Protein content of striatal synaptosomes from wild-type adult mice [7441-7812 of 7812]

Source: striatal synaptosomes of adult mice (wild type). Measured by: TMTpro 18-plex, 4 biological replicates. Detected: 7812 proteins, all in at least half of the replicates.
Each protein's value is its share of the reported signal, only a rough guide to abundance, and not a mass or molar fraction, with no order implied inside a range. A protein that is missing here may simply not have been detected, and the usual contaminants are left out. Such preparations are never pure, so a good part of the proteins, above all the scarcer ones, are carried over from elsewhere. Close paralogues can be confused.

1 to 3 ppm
Acss3 (Acyl-CoA synthetase short-chain family member 3, mitochondrial): annotated in: mitochondrion; Adra2a (Alpha-2A adrenergic receptor): annotated in: cell membrane; Aff4 (AF4/FMR2 family member 4): annotated in: nucleus and chromosome; Akap8 (A-kinase anchor protein 8): annotated in: nucleus and nucleolus; Aldh16a1 (Aldehyde dehydrogenase family 16 member A1); Alg6 (Dolichyl pyrophosphate Man9GlcNAc2 alpha-1,3-glucosyltransferase): annotated in: endoplasmic reticulum; Alkbh5 (RNA demethylase ALKBH5): annotated in: nucleus; Ankrd16 (Ankyrin repeat domain-containing protein 16): annotated in: cytoplasm and nucleus; Ankrd54 (Ankyrin repeat domain-containing protein 54): annotated in: nucleus and cytoplasm; Anpep (Aminopeptidase N): annotated in: cell membrane; Apaf1 (Apoptotic protease-activating factor 1): annotated in: cytoplasm; Apoa4 (Apolipoprotein A-IV): annotated in: secreted; Arb2a (Cotranscriptional regulator ARB2A): annotated in: nucleus and cytoplasm; Arfrp1 (ADP-ribosylation factor-related protein 1): annotated in: Golgi; Arhgap22 (Rho GTPase-activating protein 22): annotated in: cytoplasm and nucleus; Arid1b (AT-rich interactive domain-containing protein 1B): annotated in: nucleus; Arid2 (AT-rich interactive domain-containing protein 2): annotated in: nucleus; Asb6 (Ankyrin repeat and SOCS box protein 6): annotated in: cytoplasm; Atf1 (Cyclic AMP-dependent transcription factor ATF-1): annotated in: nucleus; Atf2 (Cyclic AMP-dependent transcription factor ATF-2): annotated in: nucleus and cytoplasm; Atxn1 (Ataxin-1): annotated in: cytoplasm and nucleus; Atxn1l (Ataxin-1-like): annotated in: nucleus and cell projection; B3GNT2 (N-acetyllactosaminide beta-1,3-N-acetylglucosaminyltransferase 2): annotated in: Golgi; Bccip (BRCA2 and CDKN1A-interacting protein): annotated in: nucleus and cytoplasm; Bod1l (Biorientation of chromosomes in cell division protein 1-like 1): annotated in: chromosome; Brd2 (Bromodomain-containing protein 2): annotated in: nucleus and chromosome; Camkmt (Calmodulin-lysine N-methyltransferase): annotated in: cytoplasm and nucleus; Ccdc167 (Coiled-coil domain-containing protein 167): annotated in: membrane; Ccdc97 (Coiled-coil domain-containing protein 97): annotated in: nucleus; Ccnk (Cyclin-K): annotated in: nucleus.
Ccnt1 (Cyclin-T1): annotated in: nucleus; Cd2bp2 (CD2 antigen cytoplasmic tail-binding protein 2): annotated in: cytoplasm and nucleus; Cdc40 (Pre-mRNA-processing factor 17): annotated in: nucleus; Cdc42se2 (CDC42 small effector protein 2): annotated in: cytoplasm and cytoskeleton; Cdh5 (Cadherin-5): annotated in: cell junction and adherens junction; Cdk5rap2 (CDK5 regulatory subunit-associated protein 2): annotated in: cytoplasm and cytoskeleton; Cdkal1 (Threonylcarbamoyladenosine tRNA methylthiotransferase): annotated in: endoplasmic reticulum; Cfap410 (Cilia- and flagella-associated protein 410): annotated in: cell projection and cilium; Champ1 (Chromosome alignment-maintaining phosphoprotein 1): annotated in: nucleus and chromosome; Chka (Choline kinase alpha): annotated in: cytoplasm and cytosol; Chrm2 (Muscarinic acetylcholine receptor M2): annotated in: cell membrane and postsynaptic cell membrane; Churc1 (Protein Churchill); Cnot6l (CCR4-NOT transcription complex subunit 6-like): annotated in: cytoplasm and nucleus; Cog1 (Conserved oligomeric Golgi complex subunit 1): annotated in: Golgi; Col4a2 (Collagen alpha-2(IV) chain): annotated in: secreted and extracellular space; CREB (C-AMP-responsive-element binding protein omega); Crnkl1 (Crooked neck-like protein 1): annotated in: nucleus; Ctdp1 (RNA polymerase II subunit A C-terminal domain phosphatase): annotated in: nucleus and cytoplasm; Ctdspl (CTD small phosphatase-like protein): annotated in: nucleus; Custos (Protein CUSTOS): annotated in: nucleus; Cwf19l1 (CWF19-like protein 1); Cxxc1 (CXXC-type zinc finger protein 1): annotated in: nucleus; Cyp4f14 (Leukotriene-B4 omega-hydroxylase 3): annotated in: endoplasmic reticulum and microsome membrane; Dcaf5 (DDB1- and CUL4-associated factor 5); Dchs1 (Protocadherin-16): annotated in: cell membrane; Dcp2 (m7GpppN-mRNA hydrolase): annotated in: cytoplasm and p-body; Dhx16 (RNA helicase); Dhx38 (RNA helicase); Dnaaf9 (Dynein axonemal assembly factor 9); Dnmbp (Dynamin-binding protein): annotated in: cytoplasm and Golgi.
Dnmt1 (DNA (cytosine-5)-methyltransferase 1): annotated in: nucleus and cytoplasm; Dnph1 (5-hydroxymethyl-dUMP N-hydrolase): annotated in: cytoplasm and nucleus; Dpf1 (Zinc finger protein neuro-d4): annotated in: cytoplasm and nucleus; Dph2 (2-(3-amino-3-carboxypropyl)histidine synthase subunit 2); Dusp14 (Dual specificity protein phosphatase 14); Ecd (Protein ecdysoneless homolog): annotated in: cytoplasm and nucleus; Eef2k (Eukaryotic elongation factor 2 kinase); Enpep (Glutamyl aminopeptidase): annotated in: cell membrane; Ep300 (Histone acetyltransferase p300): annotated in: cytoplasm and nucleus; Ercc2 (General transcription and DNA repair factor IIH helicase subunit XPD): annotated in: nucleus and cytoplasm; Erich5 (Glutamate-rich protein 5); Esf1 (ESF1 homolog): annotated in: nucleus and nucleolus; Exosc8 (Exosome complex component RRP43): annotated in: cytoplasm and nucleus; Fam20c (Extracellular serine/threonine protein kinase FAM20C): annotated in: Golgi and secreted; Fbxo9 (F-box only protein 9): annotated in: cytoplasm; Fcgr2 (Low affinity immunoglobulin gamma Fc region receptor II): annotated in: cell membrane and cytoplasm; Fem1b (Protein fem-1 homolog B): annotated in: cytoplasm and nucleus; Fhod3 (FH1/FH2 domain-containing protein 3): annotated in: cytoplasm and cytoskeleton; Fignl1 (Fidgetin-like protein 1): annotated in: nucleus and cytoplasm; Fip1l1 (Pre-mRNA 3'-end-processing factor FIP1): annotated in: nucleus; Flywch1 (FLYWCH-type zinc finger-containing protein 1): annotated in: nucleus and chromosome; Foxp1 (Forkhead box protein P1): annotated in: nucleus; Frmpd1 (FERM and PDZ domain-containing protein 1): annotated in: cytoplasm and cytosol; Fyttd1 (UAP56-interacting factor): annotated in: nucleus and nucleoplasm; Gabpa (GA-binding protein alpha chain): annotated in: nucleus; Gal3st3 (Galactose-3-O-sulfotransferase 3): annotated in: Golgi; Gm28038 (Predicted gene, 28038); Gm42517 (Predicted gene 42517); Gne (Bifunctional UDP-N-acetylglucosamine 2-epimerase/N-acetylmannosamine kinase): annotated in: cytoplasm and cytosol; Golph3l (Golgi phosphoprotein 3-like): annotated in: Golgi.
Gpatch11 (G patch domain-containing protein 11): annotated in: chromosome and centromere; Gpatch8 (G patch domain-containing protein 8); Grb10 (Growth factor receptor-bound protein 10): annotated in: cytoplasm; Grcc10 (Protein C10): annotated in: cytoplasm; Grin3a (Glutamate receptor ionotropic, NMDA 3A): annotated in: cell membrane and postsynaptic cell membrane; Grtp1 (Growth hormone-regulated TBC protein 1); Gtf2f1 (General transcription factor IIF subunit 1): annotated in: nucleus; Gtf3c3 (General transcription factor IIIC, polypeptide 3); Gtpbp4 (GTP-binding protein 4): annotated in: nucleus and nucleolus; Heatr1 (HEAT repeat-containing protein 1); Heatr6 (HEAT repeat-containing protein 6); Helz (Probable helicase with zinc finger domain): annotated in: nucleus; Hgh1 (Protein HGH1 homolog); Hp (Haptoglobin): annotated in: secreted; Hpf1 (Histone PARylation factor 1): annotated in: chromosome and nucleus; Inmt (Indolethylamine N-methyltransferase): annotated in: cytoplasm; Ints1 (Integrator complex subunit 1): annotated in: nucleus; Ints3 (Integrator complex subunit 3): annotated in: nucleus and cytoplasm; Ints9 (Integrator complex subunit 9): annotated in: nucleus and cytoplasm; Itga7 (Integrin alpha-7): annotated in: membrane; Kank1 (KN motif and ankyrin repeat domains 1): annotated in: cytoplasm and cell cortex; Kcnj13 (Inward rectifier potassium channel 13): annotated in: membrane and cell membrane; Kdm1a (Lysine-specific histone demethylase 1A): annotated in: nucleus and chromosome; Kdm3b (Lysine-specific demethylase 3B): annotated in: nucleus; Kiaa2013 (Uncharacterized protein KIAA2013): annotated in: membrane; Kif13a (Kinesin-like protein KIF13A): annotated in: Golgi and cytoplasm; Kifc3 (Kinesin-like protein KIFC3): annotated in: cytoplasm and cytoskeleton; Lancl3 (LanC-like protein 3); Ldb1 (LIM domain-binding protein 1): annotated in: nucleus; Ldb3 (LIM domain-binding protein 3): annotated in: cytoplasm and perinuclear region.
Leo1 (RNA polymerase-associated protein LEO1): annotated in: nucleus; Lgals3bp (Galectin-3-binding protein): annotated in: secreted and extracellular space; Mapk7 (Mitogen-activated protein kinase 7): annotated in: cytoplasm and nucleus; Mdn1 (Midasin); Med24 (Mediator of RNA polymerase II transcription subunit 24): annotated in: nucleus; Mfsd3 (Major facilitator superfamily domain-containing protein 3): annotated in: membrane; Mgat2 (Alpha-1,6-mannosyl-glycoprotein 2-beta-N-acetylglucosaminyltransferase): annotated in: Golgi; Minar2 (Major intrinsically disordered NOTCH2-binding receptor 1-like homolog): annotated in: lysosome and endoplasmic reticulum; Mnat1 (CDK-activating kinase assembly factor MAT1): annotated in: nucleus; Mre11 (Double-strand break repair protein MRE11): annotated in: nucleus and chromosome; Mrto4 (mRNA turnover protein 4 homolog): annotated in: nucleus and nucleolus; Msh6 (DNA mismatch repair protein Msh6): annotated in: nucleus and chromosome; Mtfmt (Methionyl-tRNA formyltransferase, mitochondrial): annotated in: mitochondrion; Mthfd2l (Bifunctional methylenetetrahydrofolate dehydrogenase/cyclohydrolase 2, mitochondrial): annotated in: mitochondrion; Mtmr4 (Phosphatidylinositol-3,5-bisphosphate 3-phosphatase MTMR4): annotated in: early endosome membrane and recycling endosome membrane; Myt1l (Myelin transcription factor 1-like protein): annotated in: nucleus and chromosome; Nacc2 (Nucleus accumbens-associated protein 2): annotated in: nucleus; Nat10 (RNA cytidine acetyltransferase): annotated in: nucleus and nucleolus; Nat2 (Arylamine N-acetyltransferase 2): annotated in: cytoplasm; Ncoa2 (Nuclear receptor coactivator 2): annotated in: nucleus; Nelfa (Negative elongation factor A): annotated in: nucleus; Neu3 (Sialidase-3): annotated in: cell membrane and membrane; Nhlrc3 (NHL repeat-containing protein 3); Nhsl3 (NHS-like protein 3); Nkd1 (Protein naked cuticle homolog 1): annotated in: cell membrane and cytoplasm; Nkrf (NF-kappa-B-repressing factor): annotated in: nucleus and nucleolus; Noa1 (Nitric oxide-associated protein 1): annotated in: mitochondrion; Nprl3 (GATOR1 complex protein NPRL3): annotated in: lysosome; Nr2c2 (Nuclear receptor subfamily 2 group C member 2): annotated in: nucleus; Nsun6 (tRNA (cytosine(72)-C(5))-methyltransferase NSUN6): annotated in: cytoplasm.
Nt5dc2 (5'-nucleotidase domain-containing 2); Nup35 (Nucleoporin NUP35): annotated in: nucleus and nuclear pore complex; Ogfod3 (2-oxoglutarate and iron-dependent oxygenase domain-containing protein 3): annotated in: membrane; Palld (Palladin): annotated in: cytoplasm and cytoskeleton; Pbrm1 (Protein polybromo-1): annotated in: nucleus; Pcdh11x (Protocadherin 11 X-linked); Peli2 (E3 ubiquitin-protein ligase pellino homolog 2); Pes1 (Pescadillo homolog): annotated in: nucleus and nucleolus; Pex13 (Peroxisomal membrane protein PEX13): annotated in: peroxisome; Pex26 (Peroxisome assembly protein 26): annotated in: peroxisome; Phf14 (PHD finger protein 14): annotated in: nucleus and chromosome; Phf2 (Lysine-specific demethylase PHF2): annotated in: nucleus and nucleolus; Pigb (GPI alpha-1,2-mannosyltransferase 3): annotated in: endoplasmic reticulum; Pigg (GPI ethanolamine phosphate transferase 2); Pigo (GPI ethanolamine phosphate transferase 3); Pik3cg (Phosphatidylinositol 4,5-bisphosphate 3-kinase catalytic subunit gamma isoform): annotated in: cytoplasm and cell membrane; Plaat3 (Phospholipase A and acyltransferase 3): annotated in: cell membrane and cytoplasm; Pltp (Phospholipid transfer protein): annotated in: secreted and nucleus; Pm20d1 (N-fatty-acyl-amino acid synthase/hydrolase PM20D1): annotated in: secreted; Pogz (Pogo transposable element with ZNF domain): annotated in: nucleus and chromosome; Pold2 (DNA polymerase delta subunit 2): annotated in: nucleus; Pold3 (DNA polymerase delta subunit 3): annotated in: cytoplasm and nucleus; Polr2g (DNA-directed RNA polymerase II subunit RPB7): annotated in: nucleus; Polr2i (DNA-directed RNA polymerase II subunit RPB9): annotated in: nucleus and nucleolus; Pomt2 (Protein O-mannosyl-transferase 2): annotated in: endoplasmic reticulum; Pot1 (Protection of telomeres protein 1): annotated in: nucleus and chromosome; Pou3f2 (POU domain, class 3, transcription factor 2): annotated in: nucleus; Ppfibp2 (Liprin-beta-2); Ppil2 (RING-type E3 ubiquitin-protein ligase PPIL2): annotated in: nucleus; Ppil3 (Peptidyl-prolyl cis-trans isomerase-like 3).
Ppp1r10 (Serine/threonine-protein phosphatase 1 regulatory subunit 10): annotated in: nucleus and chromosome; Ppp4r1 (Serine/threonine-protein phosphatase 4 regulatory subunit 1); Prpf38a (Pre-mRNA-splicing factor 38A): annotated in: nucleus; Prpf39 (Pre-mRNA-processing factor 39): annotated in: nucleus; Psmb10 (Proteasome subunit beta type-10): annotated in: cytoplasm and nucleus; Pter (N-acetyltaurine hydrolase): annotated in: cytoplasm and cytosol; Pus1 (Pseudouridylate synthase 1 homolog): annotated in: nucleus and cytoplasm; Q5EBG8 (Uncharacterized protein C1orf50 homolog); Qtrt2 (Queuine tRNA-ribosyltransferase accessory subunit 2): annotated in: cytoplasm and mitochondrion; Ralgds (Ral guanine nucleotide dissociation stimulator): annotated in: cytoplasm and nucleus; Rassf2 (Ras association domain-containing protein 2): annotated in: nucleus and cytoplasm; Rbm15b (Putative RNA-binding protein 15B): annotated in: nucleus and nucleoplasm; Rbm33 (RNA-binding protein 33): annotated in: nucleus and cytoplasm; Rbm42 (RNA-binding protein 42): annotated in: nucleus and cytoplasm; Rbm6 (RNA-binding motif protein 6); Rcor1 (REST corepressor 1): annotated in: nucleus; Rcor3 (REST corepressor 3): annotated in: nucleus; Recql (ATP-dependent DNA helicase Q1): annotated in: nucleus; Renbp (N-acylglucosamine 2-epimerase); Rgl2 (Ral guanine nucleotide dissociation stimulator-like 2); Rigi (Antiviral innate immune response receptor RIG-I): annotated in: cytoplasm and cell projection; Rimbp3 (RIMS-binding protein 3): annotated in: cytoplasm and cytoskeleton; Rims4 (Uncharacterized protein); Riox2 (Ribosomal oxygenase 2): annotated in: nucleus and nucleolus; Rnase4 (Ribonuclease 4): annotated in: secreted; Rnf113a1 (Ring finger protein 113A1); Rnf113a2 (RING finger protein 113A); Rpusd1 (RNA pseudouridylate synthase domain-containing protein 1); Rrp9 (U3 small nucleolar RNA-interacting protein 2): annotated in: nucleus and nucleolus; Rubcn (Run domain Beclin-1-interacting and cysteine-rich domain-containing protein): annotated in: late endosome and lysosome.
Rxrb (Retinoic acid receptor RXR-beta): annotated in: nucleus and cytoplasm; Samd12 (Sterile alpha motif domain-containing protein 12); Samd14 (Sterile alpha motif domain-containing protein 14); Samd4a (Protein Smaug homolog 1): annotated in: cytoplasm and cell projection; Scaf11 (MKIAA3013 protein); Scaf4 (SR-related and CTD-associated factor 4): annotated in: nucleus; Sdhaf3 (Succinate dehydrogenase assembly factor 3, mitochondrial): annotated in: mitochondrion; Selenos (Selenoprotein S): annotated in: endoplasmic reticulum and cytoplasm; Sema3a (Semaphorin-3A): annotated in: secreted; Senp3 (Sentrin-specific protease 3): annotated in: nucleus and nucleolus; Serpina3c (Serine protease inhibitor A3C): annotated in: secreted; Serpina3k; Serpina3n (Serine protease inhibitor A3N): annotated in: secreted; Serpina9 (Serpin A9): annotated in: secreted; Serpinc1 (Antithrombin-III): annotated in: secreted and extracellular space; Sfxn2 (Sideroflexin-2): annotated in: mitochondrion; Sgcz (Zeta-sarcoglycan): annotated in: cell membrane and sarcolemma; Sh3rf2 (E3 ubiquitin-protein ligase SH3RF2): annotated in: nucleus; Slc15a4 (Solute carrier family 15 member 4): annotated in: lysosome and endosome membrane; Slc35f3 (Putative thiamine transporter SLC35F3); Slc4a1ap (Solute carrier family 4 (anion exchanger), member 1, adaptor protein); Slco2b1 (Solute carrier organic anion transporter family member 2B1): annotated in: cell membrane and basal cell membrane; Slitrk6 (SLIT and NTRK-like protein 6): annotated in: cell membrane; Smarcad1 (SWI/SNF-related matrix-associated actin-dependent regulator of chromatin subfamily A containing DEAD/H box 1): annotated in: nucleus and chromosome; Smarcb1 (SWI/SNF-related matrix-associated actin-dependent regulator of chromatin subfamily B member 1): annotated in: nucleus; Smyd3 (Histone-lysine N-methyltransferase SMYD3): annotated in: cytoplasm and nucleus; Soat1 (Sterol O-acyltransferase 1): annotated in: endoplasmic reticulum; Sp4 (Transcription factor Sp4): annotated in: nucleus; Spns1 (Protein spinster homolog 1): annotated in: lysosome; Spry4 (Protein sprouty homolog 4): annotated in: cytoplasm and cell projection.
Srp19 (Signal recognition particle 19 kDa protein); Srsf11 (RRM domain-containing protein); Srsf9 (Serine/arginine-rich splicing factor 9): annotated in: nucleus; Sspn (Sarcospan): annotated in: cell membrane and sarcolemma; Ssu72 (RNA polymerase II subunit A C-terminal domain phosphatase SSU72): annotated in: nucleus and cytoplasm; St8sia1 (Alpha-N-acetylneuraminide alpha-2,8-sialyltransferase): annotated in: Golgi; Stac2 (SH3 and cysteine-rich domain-containing protein 2): annotated in: cytoplasm and cytosol; Supt6h (Transcription elongation factor SPT6): annotated in: nucleus; Tax1bp3 (Tax1-binding protein 3): annotated in: cytoplasm and nucleus; Tbc1d16 (Rab-GAP TBC domain-containing protein); Tent4b (Terminal nucleotidyltransferase 4B): annotated in: nucleus and nucleolus; Thoc1 (THO complex subunit 1): annotated in: nucleus and nucleoplasm; Thoc6 (THO complex subunit 6 homolog): annotated in: nucleus; Thra (Thyroid hormone receptor alpha): annotated in: nucleus and cytoplasm; Timm8a1 (Mitochondrial import inner membrane translocase subunit Tim8 A): annotated in: mitochondrion; Tinagl1 (Tubulointerstitial nephritis antigen-like): annotated in: secreted; Tmem131 (Transmembrane protein 131): annotated in: membrane; Tmem132c (Transmembrane protein 132C): annotated in: membrane; Tmem151b (Transmembrane protein 151B): annotated in: membrane; Tmem158 (Transmembrane protein 158): annotated in: membrane; Tmem201 (Transmembrane protein 201): annotated in: nucleus; Tmem209 (Transmembrane protein 209): annotated in: membrane and nucleus; Tmem237 (Transmembrane protein 237): annotated in: membrane and cell projection; Tmem44 (Transmembrane protein 44); Tnrc6a (Trinucleotide repeat-containing gene 6A protein): annotated in: cytoplasm and p-body; Tox4 (TOX high mobility group box family member 4): annotated in: nucleus and chromosome; Trim35 (E3 ubiquitin-protein ligase TRIM35): annotated in: cytoplasm and nucleus; Trim41 (E3 ubiquitin-protein ligase TRIM41): annotated in: cytoplasm and nucleus; Trim44 (Tripartite motif-containing protein 44); Trim65 (E3 ubiquitin-protein ligase TRIM65): annotated in: cytoplasm.
Trmt1 (tRNA (guanine(26)-N(2))-dimethyltransferase); Trub1 (Pseudouridylate synthase TRUB1): annotated in: nucleus and cytoplasm; Ttc21b (Tetratricopeptide repeat protein 21B): annotated in: cytoplasm and cytoskeleton; Ttc33 (Tetratricopeptide repeat protein 33); Tubgcp5 (Gamma-tubulin complex component 5): annotated in: cytoplasm and cytoskeleton; Txnl4b (Thioredoxin-like protein 4B): annotated in: nucleus; Ube2j2 (Ubiquitin-conjugating enzyme E2 J2): annotated in: endoplasmic reticulum; uc008ijt.2; uc033jol.1; Usp13 (Ubiquitin carboxyl-terminal hydrolase 13): annotated in: cytoplasm; Usp29 (Ubiquitin carboxyl-terminal hydrolase 29): annotated in: cytoplasm and perinuclear region; Usp48 (Ubiquitin carboxyl-terminal hydrolase 48): annotated in: cytoplasm and nucleus; Vill (Villin-like protein); Vwa5b2 (von Willebrand factor A domain-containing protein 5B2); Wdr70 (WD repeat-containing protein 70); Wdr91; Xrcc1 (DNA repair protein XRCC1): annotated in: nucleus and chromosome; Xrcc5 (X-ray repair cross-complementing protein 5): annotated in: nucleus and nucleolus; Xrcc6 (X-ray repair cross-complementing protein 6): annotated in: nucleus and chromosome; Ypel1 (Protein yippee-like 1): annotated in: nucleus; Ythdc1 (YTH domain-containing protein 1): annotated in: nucleus; Zbtb20 (Zinc finger and BTB domain-containing protein 20): annotated in: nucleus; Zc3h11a (Zinc finger CCCH domain-containing protein 11A): annotated in: nucleus; Zc3h4 (Zinc finger CCCH domain-containing protein 4): annotated in: chromosome; Zc3hav1 (Zinc finger CCCH-type antiviral protein 1): annotated in: cytoplasm and nucleus; Zfp326 (Zinc finger protein 326); Zfp428 (Zinc finger protein 428); Zfr2 (Zinc finger RNA-binding protein 2); Zmym2 (Zinc finger MYM-type protein 2): annotated in: nucleus; Znf385b (Zinc finger protein 385B): annotated in: nucleus.
Znf622 (Cytoplasmic 60S subunit biogenesis factor ZNF622): annotated in: cytoplasm and nucleus; Zrsr2-ps1 (U2 small nuclear ribonucleoprotein auxiliary factor 35 kDa subunit-related protein 2-like): annotated in: nucleus.

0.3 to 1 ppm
Adgrf5 (Adhesion G protein-coupled receptor F5): annotated in: cell membrane; Bmal1 (Basic helix-loop-helix ARNT-like protein 1): annotated in: nucleus and cytoplasm; Bptf (Bromodomain PHD finger transcription factor); Cacna1g (Calcium channel, voltage-dependent, T type, alpha 1G subunit); Cep164 (Centrosomal protein of 164 kDa): annotated in: cytoplasm and cytoskeleton; Chd2 (Chromodomain-helicase-DNA-binding protein 2): annotated in: nucleus; Chtop (Chromatin target of PRMT1 protein): annotated in: nucleus and nucleolus; Coa6 (Cytochrome c oxidase assembly factor 6 homolog): annotated in: mitochondrion; Cry2 (Cryptochrome-2): annotated in: cytoplasm and nucleus; Ctc1 (CST complex subunit CTC1): annotated in: nucleus and chromosome; Ctcf (Transcriptional repressor CTCF): annotated in: nucleus and nucleoplasm; Cyp11b1 (Steroid 11-beta-monooxygenase); Dach1 (Dachshund homolog 1): annotated in: nucleus; Ddn (Dendrin): annotated in: cell projection and dendritic spine membrane; Ddx50 (ATP-dependent RNA helicase DDX50): annotated in: nucleus and nucleolus; Dpf2 (Zinc finger protein ubi-d4): annotated in: nucleus and cytoplasm; Ehmt2 (Histone-lysine N-methyltransferase EHMT2): annotated in: nucleus and chromosome; Gtpbp3 (5-taurinomethyluridine-[tRNA] synthase subunit GTPB3, mitochondrial): annotated in: mitochondrion; Ints10 (Integrator complex subunit 10): annotated in: nucleus; Itih4 (Inter alpha-trypsin inhibitor, heavy chain 4): annotated in: secreted; Jag2 (Protein jagged-2): annotated in: membrane; Klk6 (Kallikrein-related-peptidase 6); Lgals3 (Galectin-3): annotated in: cytoplasm and nucleus.
Magee2 (Melanoma antigen, family E, 2); Map3k20 (Mitogen-activated protein kinase kinase kinase 20): annotated in: cytoplasm and nucleus; Mapk11 (Mitogen-activated protein kinase 11): annotated in: cytoplasm and nucleus; Med1 (Mediator of RNA polymerase II transcription subunit 1): annotated in: nucleus; Med30 (Mediator of RNA polymerase II transcription subunit 30): annotated in: nucleus; Morf4l1 (Mortality factor 4-like protein 1): annotated in: nucleus; Mzt2 (Mitotic-spindle organizing protein 2): annotated in: cytoplasm and cytoskeleton; Ncbp3 (Nuclear cap-binding protein subunit 3): annotated in: nucleus and cytoplasm; Niban1 (Protein Niban 1): annotated in: cytoplasm and membrane; Nmnat1 (Nicotinamide/nicotinic acid mononucleotide adenylyltransferase 1): annotated in: nucleus and cytoplasm; Nphp4 (Nephrocystin-4): annotated in: cytoplasm and cytoskeleton; Ntan1 (Protein N-terminal asparagine amidohydrolase): annotated in: cytoplasm; Nudt17 (m7GpppN-mRNA hydrolase NUDT17); Nvl (Nuclear valosin-containing protein-like): annotated in: nucleus and nucleolus; Pafah2 (Platelet-activating factor acetylhydrolase 2, cytoplasmic): annotated in: cytoplasm and membrane; Phf3 (PHD finger protein 3); Pkd1l2 (Polycystin-1-like protein 2): annotated in: membrane; Pml (Protein PML): annotated in: nucleus and nucleoplasm; Pphln1 (Periphilin-1): annotated in: nucleus and cytoplasm; Prmt2 (Protein arginine N-methyltransferase 2): annotated in: cytoplasm and nucleus; Prpf3 (U4/U6 small nuclear ribonucleoprotein Prp3): annotated in: nucleus; Q3TQI7 (Splicing factor C9orf78 homolog): annotated in: nucleus and chromosome; Q8BIQ7 (SAP domain-containing protein).
Qpctl (Glutaminyl-peptide cyclotransferase-like protein): annotated in: Golgi; Rbm12b1 (RNA-binding protein 12B-A); Rchy1 (RING finger and CHY zinc finger domain-containing protein 1): annotated in: nucleus and cytoplasm; Ring1 (E3 ubiquitin-protein ligase RING1): annotated in: nucleus; Rnf13 (E3 ubiquitin-protein ligase RNF13): annotated in: endoplasmic reticulum and late endosome membrane; Rnf2 (E3 ubiquitin-protein ligase RING2): annotated in: nucleus and cytoplasm; Rnf213 (E3 ubiquitin-protein ligase RNF213): annotated in: cytoplasm and cytosol; Slc25a17 (Peroxisomal membrane protein PMP34): annotated in: cytoplasm and peroxisome; Telo2 (Telomere length regulation protein TEL2 homolog): annotated in: cytoplasm and membrane; Tgfb1i1 (Transforming growth factor beta-1-induced transcript 1 protein): annotated in: cell junction and focal adhesion; Tmem115 (Transmembrane protein 115): annotated in: Golgi; Tmem117 (Transmembrane protein 117): annotated in: cell membrane; Tmem168 (Transmembrane protein 168): annotated in: nucleus; Tpgs2 (Tubulin polyglutamylase complex subunit 2): annotated in: cytoplasm and cytoskeleton; Tpr; Tyw3 (tRNA wybutosine-synthesizing protein 3 homolog); Uba7 (Ubiquitin-like modifier-activating enzyme 7): annotated in: cytoplasm and nucleus; Ugdh (UDP-glucose 6-dehydrogenase); Xab2 (Pre-mRNA-splicing factor SYF1): annotated in: nucleus; Xiap (E3 ubiquitin-protein ligase XIAP): annotated in: cytoplasm and nucleus; Zc3hc1 (Zinc finger C3HC-type protein 1): annotated in: nucleus; Zgpat (Zinc finger CCCH-type with G patch domain-containing protein): annotated in: nucleus; Zhx3 (Zinc fingers and homeoboxes protein 3): annotated in: nucleus.
Znrf1 (E3 ubiquitin-protein ligase ZNRF1): annotated in: endosome and lysosome.